Title: Mus musculus Nfatc2 (Nuclear factor of activated T-cells, cytoplasmic 2)

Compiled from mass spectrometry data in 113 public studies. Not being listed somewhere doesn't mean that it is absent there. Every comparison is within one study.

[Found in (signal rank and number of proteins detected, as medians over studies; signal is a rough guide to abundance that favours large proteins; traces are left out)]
- Th2 cells — #660 of 7200 (2 studies, 540 to 770)
- MutuDC cells — #920 of 6400 (1 study)
- cytotoxic T cells — #950 of 6600 (5 studies, 420 to 1100)
- induced regulatory T cells — #720 of 3800 (1 study)
- mast cells — #1300 of 6600 (1 study)
- γδT17 cells — #1300 of 6100 (1 study)
- dorsal root ganglion macrophages — #760 of 1900 (1 study)
- CD4+ T cells — #1500 of 7100 (7 studies, 700 to 1700)
- T-cell blasts — #1100 of 4100 (1 study)
- pancreas — #1700 of 7900 (1 study)
- naive CD4+ T cells — #1200 of 3500 (4 studies, 740 to 1800)
- BMA3.1A7 cells — #1600 of 5500 (1 study)
- lymph node T cells — #1800 of 7000 (1 study)
- spinal cord macrophages — #2000 of 8400 (1 study)
- J774A.1 cells — #1700 of 5900 (1 study)
- T cells — #1800 of 6100 (3 studies, 1500 to 2700)
- Th17 cells — #1500 of 4600 (2 studies, 1500 to 1600)
- spleen T cells — #1300 of 3300 (1 study)
- CD8+ T cells — #1900 of 6500 (14 studies, middle half 1500 to 2300)
- microglia — #2000 of 6300 (7 studies, 780 to 2400)
- naive CD8+ T cells — #1800 of 4700 (2 studies, 1500 to 2000)
- Hoxb8-derived macrophages — #1700 of 4300 (1 study)
- activated CD4+ T cells — #1800 of 4600 (2 studies)
- pancreatic epithelial cells — #2000 of 5400 (1 study)
- immortalized macrophages — #2000 of 4900 (1 study)
- immortalized bone marrow-derived macrophages — #1900 of 4400 (5 studies, 1700 to 4100)
- bone marrow-derived macrophages — #2400 of 6200 (8 studies, middle half 2100 to 2600)
- activated splenocytes — #2200 of 5000 (1 study)
- B cells — #2600 of 6800 (2 studies, 2300 to 2900)
- natural killer cells — #2300 of 4600 (2 studies, 2100 to 2500)
- Ba/F3 cells — #2600 of 5300 (2 studies, 2500 to 2800)
- testis — #3700 of 9600 (2 studies, 2100 to 5400)
- cultured microglia — #3300 of 7000 (1 study)
- spleen B cells — #3000 of 5900 (2 studies)
- spleen — #3600 of 8100 (5 studies, 1800 to 5000)
- BV-2 cells — #3400 of 7100 (2 studies, 3100 to 3700)
- blood basophils — #2500 of 3700 (1 study)
- preosteoclasts — #3100 of 5600 (1 study)
- splenic red pulp macrophages — #3500 of 6400 (1 study)
- RAW264.7 cells — #3300 of 5700 (2 studies, 3000 to 3600)
- gonadal white adipocytes — #3900 of 7600 (1 study)
- marginal zone B cells — #3100 of 4900 (1 study)
- mammary xenograft tumor (Homo sapiens with Mus musculus) — #4100 of 8300 (1 study)
- splenic marginal zone B cells — #3100 of 4900 (1 study)
- activated B cells — #4000 of 7800 (2 studies, 3900 to 4100)
- IMG microglial cells — #4300 of 7700 (2 studies, 3500 to 5100)
- thoracic aorta — #4500 of 7900 (1 study)
- N9 microglia — #4100 of 6300 (1 study)
- thymus — #4800 of 7900 (2 studies, 4600 to 4900)
- pancreatic islets — #5300 of 8500 (2 studies, 4900 to 5800)
- colon — #5100 of 7500 (1 study)
- visceral adipose tissue — #6000 of 8700 (1 study)

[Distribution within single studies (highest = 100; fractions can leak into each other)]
- microglia 100, BV-2 cells 52, cultured microglia 40

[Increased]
- Compound 27 Elovl1 inhibitor (5 days) vs vehicle, in cytoplasmic fraction of bone marrow cells from INR leukemic mice co-cultured with bone marrow endothelial cells: 1.8-fold (n=3)
- HCC recurrence vs no recurrence, in distant normal liver tissue of mice with hepatocellular carcinoma: 3.1-fold (n=7)
- IL-4 and IL-33 vs untreated, in cultured primary mouse mast cells: 1.5-fold (n=4)
- 4 weeks vs 1 week of age, in spleen of C57BL/6J mice: 2.7-fold (n=10)
- activated (CD11a-positive) vs control (CD11a-negative) CD4+ T cells, in wild-type mice, in flow-sorted splenic CD4+ T cells from Plasmodium chabaudi-infected mice at day 6 of infection: 1.5-fold (n=3)
- activated (CD11a-positive) vs control (CD11a-negative) CD4+ T cells, in P2rx7 knockout mice, in flow-sorted splenic CD4+ T cells from Plasmodium chabaudi-infected mice at day 6 of infection: 2.9-fold (n=3)

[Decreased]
- LPS + IL-4 stimulation vs naive, in primary B cells from mouse lymph nodes, activated in culture: 4.2-fold (n=3)
- activated vs naive, in primary B cells from mouse lymph nodes: 1.6-fold (n=3)
- LPS and IL-4 (24 h) vs naive, in CD19+ B cells sorted from lymph nodes of adult C57BL/6 mice: 1.6-fold (n=3)
- TLR9 ligand added vs none, in wild-type B cells stimulated with anti-IgM and anti-CD40, in splenic CD23+ B cells from mice, purified and stimulated in vitro: 2.2-fold (n=4)
- TLR9 ligand added vs none, in Rock1 knockout B cells stimulated with anti-IgM and anti-CD40, in splenic CD23+ B cells from mice, purified and stimulated in vitro: 2.1-fold (n=4)
- anti-CD40 + IL-4 (40 h) vs naive, in B cells purified from lymph nodes of adult C57BL/6 mice: 1.6-fold (n=3)
- anti-IgM (40 h) vs naive, in B cells purified from lymph nodes of adult C57BL/6 mice: 1.6-fold (n=3)
- anti-IgM + anti-CD40 (40 h) vs naive, in B cells purified from lymph nodes of adult C57BL/6 mice: 2.2-fold (n=3)
- anti-IgM + anti-CD40 + IL-4 (40 h) vs naive, in B cells purified from lymph nodes of adult C57BL/6 mice: 1.7-fold (n=3)
- midostaurin (100 nM, 24 h) vs untreated, in subcellular fractions of mouse Ba/F3 cells expressing FLT3-ITD in the juxtamembrane domain: 2.3-fold (n=3)
- CD3/CD28 activation for 24 h vs non-stimulated, empty vector, in primary CD4+ T cells from mice transduced with an empty vector: 2.4-fold (n=4)
- CD3/CD28 activation for 48 h vs non-stimulated, empty vector, in primary CD4+ T cells from mice transduced with an empty vector: 2.2-fold (n=4)
- CD3/CD28 stimulation for 48 h vs not stimulated, Foxk1 knockout, in CD8+ T cells from wild-type mice: 2-fold (n=4)
- LPS (6 h) vs untreated, in immortalized mouse macrophages (wild type): 1.6-fold (n=3)
- LPS (24 h) vs untreated, in immortalized mouse macrophages (wild type): 2.3-fold (n=3)
- LPS (6 h) vs untreated, in MARCKS knockout cells, in immortalized mouse macrophages with CRISPR MARCKS knockout: 2.3-fold (n=3)
- LPS (24 h) vs untreated, in MARCKS knockout cells, in immortalized mouse macrophages with CRISPR MARCKS knockout: 2.1-fold (n=3)
- high-fat diet-induced obesity vs chow-fed control, in inguinal white adipose tissue of adult male C57BL/6J mice: 2.4-fold (n=5)
- APP NL-G-F knock-in vs wild type, 12 months old, in CD11b-positive microglia isolated from cerebrum of mice: 1.7-fold (n=3)
- 24 h activation with anti-CD3/CD28 vs resting, young mice, in naive CD4+ T cells purified from spleens of mice: 1.6-fold (n=3)
- beta-cell Vps41 knockout vs floxed control, in pancreatic islets of female mice: 2.1-fold (n=3)
- high-fat diet in low responders vs control diet, in subcutaneous white adipose tissue of adult male C57BL/6 mice: 2.6-fold (n=5)
- cold (5 °C) vs thermoneutral (30 °C), 3 weeks, in subcutaneous white adipose tissue of male C57BL/6J mice: 2-fold (n=5)

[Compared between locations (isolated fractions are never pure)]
- pDC vs cDC1, in Mus musculus: 1.8-fold lower (n=4)
- pDC vs cDC2, in Mus musculus: 1.5-fold lower (n=4)
- exosomes vs parental cell lysate, in Mus musculus T-cell blasts: 3.8-fold lower (n=3)

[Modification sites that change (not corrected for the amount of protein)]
- S107 phosphorylation (Q60591): ruxolitinib and EPO vs EPO alone, wild-type JAK2, in mouse Ba/F3 pro-B cells expressing JAK2: 1.8-fold lower (n=4)
- S110 phosphorylation (Q60591): Ybx1 shRNA knockdown vs non-targeting shRNA, in mouse Ba/F3 pro-B cells expressing JAK2 V617F: 2.1-fold lower (n=4)
- S136 phosphorylation (Q60591): quizartinib (24 h) vs untreated, in mouse Ba/F3 cells expressing FLT3-ITD with the insertion in the juxtamembrane domain: 1.9-fold lower (n=4)
- S150 phosphorylation (Q60591): JAK2 V617F vs wild-type JAK2, both untreated, in mouse Ba/F3 pro-B cells expressing JAK2: 1.7-fold higher (n=4)
- S150 phosphorylation (Q60591): Ybx1 shRNA knockdown vs non-targeting shRNA, in mouse Ba/F3 pro-B cells expressing JAK2 V617F: 1.6-fold lower (n=4)
- S219 phosphorylation (Q60591): JAK2 V617F vs wild-type JAK2, both untreated, in mouse Ba/F3 pro-B cells expressing JAK2: 1.5-fold lower (n=4)
- S219 phosphorylation (Q60591): 24 h of epiblast-like cell induction vs untreated, in mouse embryonic stem cells (E14TG2a) differentiated towards epiblast-like cells: 9.7-fold higher (n=4)
- S223 phosphorylation (Q60591): JAK2 V617F vs wild-type JAK2, both untreated, in mouse Ba/F3 pro-B cells expressing JAK2: 1.5-fold lower (n=4)
- S223 phosphorylation (Q60591): 24 h of epiblast-like cell induction vs untreated, in mouse embryonic stem cells (E14TG2a) differentiated towards epiblast-like cells: 9.7-fold higher (n=4)
- S238 phosphorylation (Q60591): Ybx1 shRNA knockdown vs non-targeting shRNA, in mouse Ba/F3 pro-B cells expressing JAK2 V617F: 1.6-fold lower (n=4)
- S245 phosphorylation (Q60591): JAK2 V617F vs wild-type JAK2, both untreated, in mouse Ba/F3 pro-B cells expressing JAK2: quantified only in WT untreated (n=4)
- S270 phosphorylation (Q60591): JAK2 V617F vs wild-type JAK2, both untreated, in mouse Ba/F3 pro-B cells expressing JAK2: 2.4-fold lower (n=4)
- S328 phosphorylation (Q60591): quizartinib (24 h) vs untreated, in mouse Ba/F3 cells expressing FLT3-ITD with the insertion in the juxtamembrane domain: 1.7-fold lower (n=4)
- S365 phosphorylation (Q60591): norepinephrine (30 min) vs untreated, in isolated pancreatic islets of mice: 1.5-fold lower (n=3)
- S759 phosphorylation (Q60591): ruxolitinib and EPO vs EPO alone, wild-type JAK2, in mouse Ba/F3 pro-B cells expressing JAK2: 2.8-fold lower (n=4)
- S759 and/or S761 phosphorylation (Q60591): MEK inhibitor vs DMSO, in mouse Ba/F3 pro-B cells expressing JAK2 V617F: 4.1-fold lower (n=4)
- S860 phosphorylation (Q60591): JAK2 V617F vs wild-type JAK2, both untreated, in mouse Ba/F3 pro-B cells expressing JAK2: 1.8-fold higher (n=4)